**Arabidopsis thaliana Col-0 leaf proteins after 72 h combined chilling and high light versus control**

Wild-type Col-0 Arabidopsis grown for 42 days at 50 µmol/m²/s light and 22/18 °C were shifted for 72 h to 5 °C under 300 µmol/m²/s. This combination of low temperature and excess light strains photosynthesis and triggers cold acclimation. Rosette leaves were compared with those of plants kept under control conditions, with both groups sampled 3 h into the light period.

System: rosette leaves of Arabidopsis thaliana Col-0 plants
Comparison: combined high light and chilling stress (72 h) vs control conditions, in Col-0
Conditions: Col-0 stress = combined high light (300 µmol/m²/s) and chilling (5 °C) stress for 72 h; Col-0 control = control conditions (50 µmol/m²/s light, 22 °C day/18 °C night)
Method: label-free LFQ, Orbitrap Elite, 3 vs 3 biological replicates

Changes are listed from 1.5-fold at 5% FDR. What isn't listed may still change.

Of 1473 proteins compared, 171 were higher and 105 lower in “Col-0 stress” than in “Col-0 control”.

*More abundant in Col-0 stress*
At1g75040 Pathogenesis-related protein 5 [P28493] — 30×, 3/3 agree
BG2 Glucan endo-1,3-beta-glucosidase, acidic isoform [P33157] — 29×, 3/3 agree
HSP70-2/HSP70-18 Heat shock 70 kDa protein 2 [P22954] — 12×, 3/3 agree
RD29A Low-temperature-induced 78 kDa protein [Q06738] — 12×, 3/3 agree
FLOT1 Flotillin-like protein 1 [Q501E6] — 7.6×, 3/3 agree
GSTF6/GSTF7 Glutathione S-transferase F6 [P42760] — 7.2×, 3/3 agree
RPS20 Small ribosomal subunit protein bS20c [Q9ASV6] — 6.9×, 3/3 agree
RPL4A Large ribosomal subunit protein uL4z [Q9SF40] — 6.5×, 3/3 agree
AT1G16850.1 unknown protein — 6.2×, 3/3 agree
CRT3 Calreticulin-3 [O04153] — 4.4×, 3/3 agree
RPL6B/RPL6C Large ribosomal subunit protein eL6y [Q9C9C6] — 4.3×, 3/3 agree
PAL2 Phenylalanine ammonia-lyase 2 [P45724] — 4.2×, 3/3 agree
RPL5A Large ribosomal subunit protein uL18z [Q8LBI1] — 4.2×, 3/3 agree
PDIL1-2 Protein disulfide isomerase-like 1-2 [Q9SRG3] — 4.1×, 3/3 agree
At4g10480 Nascent polypeptide-associated complex subunit alpha-like protein 4 [Q9SZY1] — 4×, 3/3 agree
RHM1 Trifunctional UDP-glucose 4,6-dehydratase/UDP-4-keto-6-deoxy-D-glucose 3,5-epimerase/UDP-4-keto-L-rhamnose-reductase RHM1 [Q9SYM5] — 4×, 3/3 agree
EIF4B3 Eukaryotic translation initiation factor 4B3 [Q9SZP8] — 4×, 3/3 agree
ERD10 Dehydrin ERD10 [P42759] — 4×, 3/3 agree
FER1 Ferritin-1, chloroplastic [Q39101] — 3.9×, 3/3 agree
RPS8A Small ribosomal subunit protein eS8z [Q93VG5] — 3.5×, 3/3 agree
RPL23A Large ribosomal subunit protein uL14x/uL14z/uL14y [P49690] — 3.3×, 3/3 agree
At3g49470 Nascent polypeptide-associated complex subunit alpha-like protein 2 [Q94JX9] — 3.2×, 3/3 agree
CP31A 31 kDa ribonucleoprotein, chloroplastic [Q04836] — 3.1×, 3/3 agree
LEC Lectin-like protein LEC [Q9LJR2] — 3.1×, 3/3 agree
PDIL1-3 Protein disulfide isomerase-like 1-3 [Q8VX13] — 3.1×, 3/3 agree
PGDH2 D-3-phosphoglycerate dehydrogenase 2, chloroplastic [O04130] — 3.1×, 3/3 agree
RPL13AA/RPL13AC Large ribosomal subunit protein uL13z [Q9SFU1] — 3×, 3/3 agree
RPL15 Large ribosomal subunit protein uL15c [P25873] — 2.7×, 3/3 agree
NUDT7 Nudix hydrolase 7 [Q9SU14] — 2.7×, 3/3 agree
AT3G19010 2-oxoglutarate (2OG) and Fe(II)-dependent oxygenase superfamily protein — 2.6×, 3/3 agree
CATHB3 Cathepsin B-like protease 3 [Q94K85] — 2.6×, 3/3 agree
TSA1 TSK-associating protein 1 [F4ICX9] — 2.6×, 3/3 agree
RBG7 Glycine-rich RNA-binding protein 7 [Q03250] — 2.5×, 3/3 agree
RH3 DEAD-box ATP-dependent RNA helicase 3, chloroplastic [Q8L7S8] — 2.5×, 3/3 agree
CCaP2 Cytosolic calcium-binding protein 2 [O65370] — 2.5×, 3/3 agree
RPS13B Small ribosomal subunit protein uS15y [P59224] — 2.4×, 3/3 agree
APR2 5'-adenylylsulfate reductase 2, chloroplastic [P92981] — 2.4×, 3/3 agree
ALY1 THO complex subunit 4A [Q8L773] — 2.4×, 3/3 agree
PDX13 Pyridoxal 5'-phosphate synthase subunit PDX1.3 [Q8L940] — 2.4×, 3/3 agree
RPL3A Large ribosomal subunit protein uL3c [Q9SKX4] — 2.4×, 3/3 agree
ALDH2C4 Aldehyde dehydrogenase family 2 member C4 [Q56YU0] — 2.3×, 3/3 agree
At5g18400 Anamorsin homolog [Q8L7Z3] — 2.3×, 3/3 agree
HSP70-9 Heat shock 70 kDa protein 9, mitochondrial [Q8GUM2] — 2.3×, 3/3 agree
BIP2 Heat shock 70 kDa protein BIP2 [Q39043] — 2.3×, 3/3 agree
RPL17A/RPL17B Large ribosomal subunit protein uL22z [Q93VI3] — 2.3×, 3/3 agree
At4g34150 Calcium-dependent lipid-binding (CaLB domain) family protein [AT4G34150] — 2.3×, 3/3 agree
HSP90-7 Endoplasmin homolog [Q9STX5] — 2.3×, 3/3 agree
RPS7C Small ribosomal subunit protein eS7x [Q8LD03] — 2.3×, 3/3 agree
RPL4 Large ribosomal subunit protein uL4c [O50061] — 2.3×, 3/3 agree
LLP Lectin-like protein [Q9LZF5] — 2.2×, 3/3 agree
IPS1/IPS3 Inositol-3-phosphate synthase isozyme 1 [P42801] — 2.2×, 3/3 agree
PER34 Peroxidase 34 [Q9SMU8] — 2.2×, 3/3 agree
PDIL1-1 Protein disulfide isomerase-like 1-1 [Q9XI01] — 2.2×, 3/3 agree
GSTF2/GSTF3 Glutathione S-transferase F2 [P46422] — 2.2×, 3/3 agree
ECT2 YTH domain-containing protein ECT2 [Q9LJE5] — 2.2×, 3/3 agree
At2g31390/At1g06030/At1g06020 Probable fructokinase-1 [Q9SID0] — 2.2×, 3/3 agree
BIP1 Heat shock 70 kDa protein BIP1 [Q9LKR3] — 2.2×, 3/3 agree
At1g30230 Elongation factor 1-delta 1 [P48006] — 2.2×, 3/3 agree
CCaP1 Cytosolic calcium-binding protein 1 [Q9SXE9] — 2.2×, 3/3 agree
At3g15260 Probable protein phosphatase 2C 39 [Q9LDA7] — 2.2×, 3/3 agree
SVR3 Putative elongation factor TypA-like SVR3, chloroplastic [F4K410] — 2.2×, 3/3 agree
RBP47A Polyadenylate-binding protein RBP47A [F4I3B3] — 2.2×, 3/3 agree
GSL-OH Probable 2-oxoacid dependent dioxygenase [Q9SKK4] — 2.2×, 3/3 agree
PYD1 Dihydropyrimidine dehydrogenase (NADP(+)), chloroplastic [Q9LVI9] — 2.1×, 3/3 agree
COR15A Protein COLD-REGULATED 15A, chloroplastic [Q42512] — 2.1×, 3/3 agree
REC2 Protein REDUCED CHLOROPLAST COVERAGE 2 [F4JKH6] — 2.1×, 3/3 agree
PAP2 Probable plastid-lipid-associated protein 2, chloroplastic [O49629] — 2.1×, 3/3 agree
FTSH8 ATP-dependent zinc metalloprotease FTSH 8, chloroplastic [Q8W585] — 2.1×, 3/3 agree
THI1 Thiamine thiazole synthase, chloroplastic [Q38814] — 2×, 3/3 agree
At5g40450 unknown protein [AT5G40450] — 2×, 3/3 agree
RPS2B/RPS2A/RPS2D Small ribosomal subunit protein uS5y/uS5u/uS5v [Q93VB8] — 2×, 3/3 agree
RPS3AB Small ribosomal subunit protein eS1y [Q42262] — 2×, 3/3 agree
SGT1A Protein SGT1 homolog A [Q9SUR9] — 2×, 3/3 agree
At3g51890 Clathrin light chain 3 [F4J5M9] — 2×, 3/3 agree
PBP1 PYK10-binding protein 1 [O04314] — 2×, 3/3 agree
HSP90-3 Heat shock protein 90-3 [P51818] — 2×, 3/3 agree
DRP1E Phragmoplastin DRP1E [Q9FNX5] — 2×, 3/3 agree
PPDK Pyruvate, phosphate dikinase 1, chloroplastic [O23404] — 2×, 3/3 agree
ATJ2 Chaperone protein dnaJ 2 [P42825] — 1.9×, 3/3 agree
AT1G66070 Translation initiation factor eIF3 subunit — 1.9×, 3/3 agree
At3g56290 unknown protein [AT3G56290] — 1.9×, 3/3 agree
KAT5 3-ketoacyl-CoA thiolase 5, peroxisomal [Q570C8] — 1.9×, 3/3 agree
At4g34730 Probable ribosome-binding factor A, chloroplastic [O65693] — 1.9×, 3/3 agree
RBG2 Glycine-rich RNA-binding protein 2, mitochondrial [Q9SVM8] — 1.9×, 3/3 agree
RZ1A Glycine-rich RNA-binding protein RZ1A [Q9LIN3] — 1.9×, 3/3 agree
AT5G56350.1 Pyruvate kinase family protein — 1.9×, 3/3 agree
SKIP SNW/SKI-interacting protein [O80653] — 1.9×, 3/3 agree
BCAT4 Methionine aminotransferase BCAT4 [Q9LE06] — 1.8×, 3/3 agree
GPX6 Probable phospholipid hydroperoxide glutathione peroxidase 6, mitochondrial [O48646] — 1.8×, 3/3 agree
CBSX2 CBS domain-containing protein CBSX2, chloroplastic [Q9C5D0] — 1.8×, 3/3 agree
RPS3AA Small ribosomal subunit protein eS1z [Q9CAV0] — 1.8×, 3/3 agree
At3g05070 At3g05070 [AT3G05070] — 1.8×, 3/3 agree
EBP1 ERBB-3 BINDING PROTEIN 1 [Q96327] — 1.8×, 3/3 agree
GRF7 14-3-3-like protein GF14 nu [Q96300] — 1.8×, 3/3 agree
ATJ3 Chaperone protein dnaJ 3 [Q94AW8] — 1.8×, 3/3 agree
RPS18A Small ribosomal subunit protein uS13z/uS13y/uS13x [P34788] — 1.8×, 3/3 agree
TRX5 Thioredoxin H5 [Q39241] — 1.8×, 3/3 agree
CP29A 29 kDa ribonucleoprotein, chloroplastic [Q43349] — 1.8×, 3/3 agree
RPL22C Large ribosomal subunit protein eL22y [Q9FE58] — 1.8×, 2/2 agree
SKP1A SKP1-like protein 1A [Q39255] — 1.8×, 3/3 agree
ATP1 Probable pterin-4-alpha-carbinolamine dehydratase, chloroplastic [Q9LU63] — 1.8×, 3/3 agree
PDIL1-4 Protein disulfide isomerase-like 1-4 [Q9FF55] — 1.7×, 3/3 agree
At1g13690 (thale cress) hypothetical protein [AT1G13690] — 1.7×, 3/3 agree
GSTF8 Glutathione S-transferase F8, chloroplastic [Q96266] — 1.7×, 3/3 agree
RH38 DEAD-box ATP-dependent RNA helicase 38 [Q93ZG7] — 1.7×, 3/3 agree
TOL1 TOM1-like protein 1 [Q9LFL3] — 1.7×, 3/3 agree
AT5G43960.2 Nuclear transport factor 2 (NTF2) family protein with RNA binding (RRM-RBD-RNP motifs) domain — 1.7×, 3/3 agree
At4g18930 Cyclic phosphodiesterase [O04147] — 1.7×, 3/3 agree
MBF1A/MBF1B Multiprotein-bridging factor 1a [Q9SJI8] — 1.7×, 3/3 agree
ASP2 Aspartate aminotransferase, cytoplasmic isozyme 1 [P46645] — 1.7×, 3/3 agree
COR15B Protein COLD-REGULATED 15B, chloroplastic [Q9SIN5] — 1.7×, 3/3 agree
PAF1/PAF2 Proteasome subunit alpha type-1-A [P34066] — 1.7×, 3/3 agree
BOB1 Protein BOBBER 1 [Q9LV09] — 1.7×, 3/3 agree
GLL23 Inactive GDSL esterase/lipase-like protein 23 [Q8W4H8] — 1.7×, 3/3 agree
ORP3C Oxysterol-binding protein-related protein 3C [Q93Y40] — 1.7×, 3/3 agree
AT5G04830 Nuclear transport factor 2 (NTF2) family protein — 1.7×, 3/3 agree
At4g27585 SPFH/Band 7/PHB domain-containing membrane-associated protein family [AT4G27585] — 1.7×, 3/3 agree
RPS9B Small ribosomal subunit protein uS4z [Q9LXG1] — 1.7×, 3/3 agree
RPI2 Probable ribose-5-phosphate isomerase 2 [Q9ZU38] — 1.7×, 2/2 agree
CDC48A Cell division control protein 48 homolog A [P54609] — 1.7×, 3/3 agree
AT4G19880 Glutathione S-transferase family protein — 1.6×, 3/3 agree
RP1 Pyruvate, phosphate dikinase regulatory protein 1, chloroplastic [O49562] — 1.6×, 3/3 agree
GAPCP1/GAPCP2 Glyceraldehyde-3-phosphate dehydrogenase GAPCP1, chloroplastic [Q9SAJ6] — 1.6×, 3/3 agree
LESV Protein LIKE EARLY STARVATION, chloroplastic [Q5EAH9] — 1.6×, 3/3 agree
RANBP1C Ran-binding protein 1 homolog c [P92985] — 1.6×, 3/3 agree
RPS14B/RPS14C Small ribosomal subunit protein uS11y [Q9CAX6] — 1.6×, 3/3 agree
GRF10 14-3-3-like protein GF14 epsilon [P48347] — 1.6×, 3/3 agree
At2g42690 Phospholipase A1-IIdelta [Q9SJI7] — 1.6×, 3/3 agree
HSP70-15 Heat shock 70 kDa protein 15 [F4HQD4] — 1.6×, 3/3 agree
PRP19A Pre-mRNA-processing factor 19 homolog 1 [Q94BR4] — 1.6×, 3/3 agree
SDH1-1 Succinate dehydrogenase [ubiquinone] flavoprotein subunit 1, mitochondrial [O82663] — 1.6×, 3/3 agree
At1g07360/At2g29580 Zinc finger CCCH domain-containing protein 4 [Q9LNV5] — 1.6×, 3/3 agree
FQR1/At4g27270 NAD(P)H dehydrogenase (quinone) FQR1 [Q9LSQ5] — 1.6×, 3/3 agree
PAP1 Probable plastid-lipid-associated protein 1, chloroplastic [O81439] — 1.6×, 3/3 agree
EIF4G Eukaryotic translation initiation factor 4G [Q76E23] — 1.6×, 3/3 agree
CYP19-3 Peptidyl-prolyl cis-trans isomerase CYP19-3 [Q38867] — 1.6×, 3/3 agree
HSP70-10 Heat shock 70 kDa protein 10, mitochondrial [Q9LDZ0] — 1.6×, 3/3 agree
At5g64430 Octicosapeptide/Phox/Bem1p family protein [AT5G64430] — 1.6×, 3/3 agree
VCS Enhancer of mRNA-decapping protein 4 [Q9LTT8] — 1.6×, 3/3 agree
TCTP1 Translationally-controlled tumor protein 1 [P31265] — 1.6×, 3/3 agree
CLPB3 Chaperone protein ClpB3, chloroplastic [Q9LF37] — 1.6×, 3/3 agree
PSAT1 Phosphoserine aminotransferase 1, chloroplastic [Q96255] — 1.6×, 3/3 agree
ACO4 1-aminocyclopropane-1-carboxylate oxidase 4 [Q06588] — 1.6×, 3/3 agree
At4g11175 Translation initiation factor IF-1, chloroplastic [O82499] — 1.5×, 3/3 agree
At3g07660 Kinase-related protein of unknown function (DUF1296) [AT3G07660] — 1.5×, 3/3 agree
MBP1 Myrosinase-binding protein 1 [Q9SAV0] — 1.5×, 3/3 agree
RPS16C/RPS16A/RPS16B Small ribosomal subunit protein uS9x [Q42340] — 1.5×, 3/3 agree
DSK2B Ubiquitin domain-containing protein DSK2b [Q9SII8] — 1.5×, 3/3 agree
HSP90-6 Heat shock protein 90-6, mitochondrial [F4JFN3] — 1.5×, 3/3 agree
ALAAT1 Alanine aminotransferase 1, mitochondrial [F4I7I0] — 1.5×, 3/3 agree

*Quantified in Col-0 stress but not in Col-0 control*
At2g14610 Pathogenesis-related protein 1 [P33154] — 3/3 replicates
CHS Chalcone synthase [P13114] — 3/3 replicates
EGC2 EG45-like domain containing protein 2 [Q9ZV52] — 3/3 replicates
CHI Endochitinase CHI [O24603] — 3/3 replicates
F3H Naringenin,2-oxoglutarate 3-dioxygenase [Q9S818] — 3/3 replicates
RPL19A Large ribosomal subunit protein eL19x [Q9SRX2] — 3/3 replicates
rpl2-A Large ribosomal subunit protein uL2cz/uL2cy [P56791] — 3/3 replicates
BG3 Probable glucan endo-1,3-beta-glucosidase BG3 [F4J270] — 3/3 replicates
At4g22670 FAM10 family protein At4g22670 [Q93YR3] — 3/3 replicates
AT1G56110 homolog of nucleolar protein NOP56 — 3/3 replicates
NAP1;2 Nucleosome assembly protein 1;2 [Q9ZUP3] — 3/3 replicates
RBG4 Glycine-rich RNA-binding protein 4, mitochondrial [Q9LIS2] — 3/3 replicates
CRT1 Calreticulin-1 [O04151] — 3/3 replicates
CDA1 Cytidine deaminase 1 [O65896] — 3/3 replicates
PAL1 Phenylalanine ammonia-lyase 1 [P35510] — 3/3 replicates
AT1G04530.1 Tetratricopeptide repeat (TPR)-like superfamily protein — 3/3 replicates
MBD10 Methyl-CpG-binding domain-containing protein 10 [Q9XI36] — 3/3 replicates
RPL8A Large ribosomal subunit protein uL2z [P46286] — 3/3 replicates
At5g61820 FUNCTIONS IN: molecular_function unknown [AT5G61820] — 3/3 replicates
CRK40 Cysteine-rich receptor-like protein kinase 40 [Q9SYS3] — 3/3 replicates
WAK1 Wall-associated receptor kinase 1 [Q39191] — 3/3 replicates

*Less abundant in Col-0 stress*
DRT112 Plastocyanin major isoform, chloroplastic [P42699] — 3.5×, 3/3 agree
PORB Protochlorophyllide reductase B, chloroplastic [P21218] — 2.4×, 3/3 agree
PAP8 Probable plastid-lipid-associated protein 8, chloroplastic [Q941D3] — 2.3×, 3/3 agree
PSBQ2 Oxygen-evolving enhancer protein 3-2, chloroplastic [Q41932] — 2.2×, 3/3 agree
RPL6 Large ribosomal subunit protein uL6c [O23049] — 2.1×, 3/3 agree
AT2G10940 Bifunctional inhibitor/lipid-transfer protein/seed storage 2S albumin superfamily protein — 2.1×, 3/3 agree
EMB3003 Dihydrolipoyllysine-residue acetyltransferase component 5 of pyruvate dehydrogenase complex, chloroplastic [Q9C8P0] — 2.1×, 2/2 agree
HISN8 Histidinol dehydrogenase, chloroplastic [Q9C5U8] — 2.1×, 3/3 agree
SBT3.13 Subtilisin-like protease SBT3.13 [Q8GUK4] — 2×, 2/2 agree
YCF54 Protein YCF54, chloroplastic [Q9LVM3] — 2×, 2/2 agree
PER47 Peroxidase 47 [Q9SZB9] — 2×, 2/2 agree
PSAN Photosystem I reaction center subunit N, chloroplastic [P49107] — 2×, 3/3 agree
accD Acetyl-coenzyme A carboxylase carboxyl transferase subunit beta, chloroplastic [P56765] — 2×, 2/2 agree
ATPC1 ATP synthase gamma chain 1, chloroplastic [Q01908] — 2×, 3/3 agree
atpA ATP synthase subunit alpha, chloroplastic [P56757] — 2×, 3/3 agree
TGG2 Myrosinase 2 [Q9C5C2] — 1.9×, 3/3 agree
PSBQ1 Oxygen-evolving enhancer protein 3-1, chloroplastic [Q9XFT3] — 1.9×, 3/3 agree
At5g11420/DGR2 BIIDXI-like protein At5g11420 [Q9LYE7] — 1.9×, 3/3 agree
PATL1 Patellin-1 [Q56WK6] — 1.9×, 3/3 agree
rbcL Ribulose bisphosphate carboxylase large chain [O03042] — 1.9×, 3/3 agree
PNSL2 Photosynthetic NDH subunit of lumenal location 2, chloroplastic [Q9XI73] — 1.9×, 3/3 agree
GSA1 Glutamate-1-semialdehyde 2,1-aminomutase 1, chloroplastic [P42799] — 1.9×, 3/3 agree
AT5G36790.3 Haloacid dehalogenase-like hydrolase (HAD) superfamily protein — 1.8×, 3/3 agree
DXR 1-deoxy-D-xylulose 5-phosphate reductoisomerase, chloroplastic [Q9XFS9] — 1.8×, 3/3 agree
SBT4.1 Subtilisin-like protease SBT4.1 [F4IG09] — 1.8×, 3/3 agree
BGAL8 Beta-galactosidase 8 [Q9SCV4] — 1.8×, 2/2 agree
RPL24 Large ribosomal subunit protein uL24c [P92959] — 1.8×, 3/3 agree
MES10 Methylesterase 10 [Q8S9K8] — 1.8×, 3/3 agree
At1g29670 GDSL esterase/lipase At1g29670 [Q9C7N4] — 1.8×, 2/2 agree
AT1G12230 Aldolase superfamily protein — 1.8×, 2/2 agree
HEME2 Uroporphyrinogen decarboxylase 2, chloroplastic [O22886] — 1.8×, 3/3 agree
rpl14 Large ribosomal subunit protein uL14c [P56792] — 1.8×, 3/3 agree
At1g29660 GDSL esterase/lipase At1g29660 [Q9C7N5] — 1.8×, 3/3 agree
AT1G52510 alpha/beta-Hydrolases superfamily protein — 1.8×, 3/3 agree
CDSP32 Thioredoxin-like protein CDSP32, chloroplastic [Q9SGS4] — 1.8×, 3/3 agree
RPL12C/RPL12A Large ribosomal subunit protein bL12cx [P36212] — 1.7×, 3/3 agree
ACP4 Acyl carrier protein 4, chloroplastic [Q9SW21] — 1.7×, 3/3 agree
CAC2 Biotin carboxylase, chloroplastic [O04983] — 1.7×, 3/3 agree
CYS1 Cysteine proteinase inhibitor 1 [Q945Q1] — 1.7×, 3/3 agree
At3g15360 Thioredoxin M4, chloroplastic [Q9SEU6] — 1.7×, 3/3 agree
At3g47070 LOCATED IN: thylakoid, chloroplast thylakoid membrane, chloroplast, chloroplast envelope [AT3G47070] — 1.7×, 3/3 agree
PDH-E1 ALPHA Pyruvate dehydrogenase E1 component subunit alpha-3, chloroplastic [O24457] — 1.7×, 3/3 agree
BCA1 Beta carbonic anhydrase 1, chloroplastic [P27140] — 1.7×, 3/3 agree
RPL5 Large ribosomal subunit protein uL5c [O04603] — 1.7×, 3/3 agree
ELF5A-3 Eukaryotic translation initiation factor 5A-3 [Q9C505] — 1.7×, 3/3 agree
PSBP1 Oxygen-evolving enhancer protein 2-1, chloroplastic [Q42029] — 1.7×, 3/3 agree
At1g54780 UPF0603 protein At1g54780, chloroplastic [Q9ZVL6] — 1.7×, 3/3 agree
PSAE2 Photosystem I reaction center subunit IV B, chloroplastic [Q9S714] — 1.7×, 3/3 agree
ATPD ATP synthase subunit delta, chloroplastic [Q9SSS9] — 1.7×, 3/3 agree
CURT1B Protein CURVATURE THYLAKOID 1B, chloroplastic [Q8LCA1] — 1.7×, 3/3 agree
LTA2 Dihydrolipoyllysine-residue acetyltransferase component 4 of pyruvate dehydrogenase complex, chloroplastic [Q9SQI8] — 1.7×, 3/3 agree
PKP1 Plastidial pyruvate kinase 1, chloroplastic [Q9LIK0] — 1.7×, 3/3 agree
ESM1 GDSL esterase/lipase ESM1 [Q9LJG3] — 1.7×, 3/3 agree
MS1 5-methyltetrahydropteroyltriglutamate--homocysteine methyltransferase 1 [O50008] — 1.6×, 3/3 agree
PSAF Photosystem I reaction center subunit III, chloroplastic [Q9SHE8] — 1.6×, 3/3 agree
LYSA2/LYSA1 Diaminopimelate decarboxylase 2, chloroplastic [Q94A94] — 1.6×, 3/3 agree
UPP Uracil phosphoribosyltransferase, chloroplastic [Q9M336] — 1.6×, 3/3 agree
HEMB1 Delta-aminolevulinic acid dehydratase 1, chloroplastic [Q9SFH9] — 1.6×, 3/3 agree
At3g54400 Eukaryotic aspartyl protease family protein [AT3G54400] — 1.6×, 3/3 agree
LPD2 Dihydrolipoyl dehydrogenase 2, chloroplastic [F4JLP5] — 1.6×, 3/3 agree
HCF244 Protein HIGH CHLOROPHYLL FLUORESCENCE PHENOTYPE 244, chloroplastic [O65502] — 1.6×, 3/3 agree
AT1G01080 RNA-binding (RRM/RBD/RNP motifs) family protein — 1.6×, 3/3 agree
ndhU NAD(P)H-quinone oxidoreductase subunit U, chloroplastic [Q84VQ4] — 1.6×, 3/3 agree
CHLP Geranylgeranyl diphosphate reductase, chloroplastic [Q9CA67] — 1.6×, 3/3 agree
At4g10300 RmlC-like cupins superfamily protein [AT4G10300] — 1.6×, 3/3 agree
PTAC16 Protein PLASTID TRANSCRIPTIONALLY ACTIVE 16, chloroplastic [Q9STF2] — 1.6×, 3/3 agree
ASN2 Asparagine synthetase [glutamine-hydrolyzing] 2 [Q9LV77] — 1.6×, 3/3 agree
At5g35970 P-loop containing nucleoside triphosphate hydrolases superfamily protein [AT5G35970] — 1.6×, 3/3 agree
DHAR1 Glutathione S-transferase DHAR1, mitochondrial [Q9FWR4] — 1.6×, 3/3 agree
TIC110 Protein TIC110, chloroplastic [Q8LPR9] — 1.6×, 3/3 agree
AED3 Aspartyl protease AED3 [O04496] — 1.6×, 3/3 agree
At5g06290 2-Cys peroxiredoxin BAS1-like, chloroplastic [Q9C5R8] — 1.6×, 3/3 agree
IF3-4 Translation initiation factor IF3-4, chloroplastic [Q94B52] — 1.6×, 3/3 agree
PAP12 Probable plastid-lipid-associated protein 12, chloroplastic [Q8LAP6] — 1.6×, 3/3 agree
PPOX1 Protoporphyrinogen oxidase 1, chloroplastic [P55826] — 1.6×, 3/3 agree
BGLU44/BGLU43 Beta-glucosidase 44 [Q9LV33] — 1.6×, 3/3 agree
At1g78820 EP1-like glycoprotein 1 [Q9ZVA1] — 1.6×, 2/2 agree
NEET CDGSH iron-sulfur domain-containing protein NEET [Q9FLI7] — 1.6×, 3/3 agree
HHL1 Protein HHL1, chloroplastic [Q8LDL0] — 1.6×, 3/3 agree
GSA2 Glutamate-1-semialdehyde 2,1-aminomutase 2, chloroplastic [Q42522] — 1.6×, 3/3 agree
ML3 MD-2-related lipid-recognition protein 3 [Q9FF98] — 1.6×, 3/3 agree
At3g20820 Leucine-rich repeat (LRR) family protein [AT3G20820] — 1.6×, 3/3 agree
TUBB7 Tubulin beta-7 chain [P29515] — 1.6×, 3/3 agree
TL29 Thylakoid lumenal 29 kDa protein, chloroplastic [P82281] — 1.6×, 3/3 agree
PHS1 Alpha-glucan phosphorylase 1 [Q9LIB2] — 1.6×, 3/3 agree
OVA4 Tryptophan--tRNA ligase, chloroplastic/mitochondrial [Q8RXE9] — 1.5×, 3/3 agree
CHLM Magnesium protoporphyrin IX methyltransferase, chloroplastic [Q9SW18] — 1.5×, 3/3 agree
OASB Cysteine synthase, chloroplastic/chromoplastic [P47999] — 1.5×, 3/3 agree
At5g02160 unknown protein [AT5G02160] — 1.5×, 3/3 agree
At4g27700 Rhodanese-like domain-containing protein 14, chloroplastic [Q94A65] — 1.5×, 3/3 agree
SCPL8 Serine carboxypeptidase-like 8 [Q8RUW5] — 1.5×, 3/3 agree
CAS Calcium sensing receptor, chloroplastic [Q9FN48] — 1.5×, 3/3 agree
CAD9 Probable cinnamyl alcohol dehydrogenase 9 [P42734] — 1.5×, 3/3 agree
RPS16-1 Small ribosomal subunit protein bS16cy [O65686] — 1.5×, 3/3 agree
AOR NADPH-dependent alkenal/one oxidoreductase, chloroplastic [Q9ZUC1] — 1.5×, 3/3 agree
FKBP16-1 Peptidyl-prolyl cis-trans isomerase FKBP16-1, chloroplastic [Q944B0] — 1.5×, 3/3 agree
At4g18440 L-Aspartase-like family protein [AT4G18440] — 1.5×, 3/3 agree
CSP41B Chloroplast stem-loop binding protein of 41 kDa b, chloroplastic [Q9SA52] — 1.5×, 3/3 agree
XYL1 Alpha-xylosidase 1 [Q9S7Y7] — 1.5×, 3/3 agree
RPS12A Small ribosomal subunit protein eS12z [Q9S9P1] — 1.5×, 3/3 agree
FFC Signal recognition particle subunit SRP54, chloroplastic [P37107] — 1.5×, 3/3 agree
At2g27680 NAD(P)-linked oxidoreductase superfamily protein [AT2G27680] — 1.5×, 3/3 agree
RPL9 Large ribosomal subunit protein bL9c [P25864] — 1.5×, 3/3 agree
GLO1 Glycolate oxidase 1 [Q9LRR9] — 1.5×, 3/3 agree
GNAT7 GCN5-related N-acetyltransferase 7, chloroplastic [Q94AC8] — 1.5×, 3/3 agree

Cold-induced proteins rise, including RD29A and the dehydrin ERD10. So do flavonoid-pathway enzymes (PAL2 increases, and chalcone synthase and flavanone 3-hydroxylase are detected only under stress), along with many cytosolic ribosomal proteins and ER folding factors such as calreticulins and protein disulfide isomerases. Thylakoid proteins, Rubisco and chlorophyll-synthesis enzymes such as PORB and GSA1 decrease.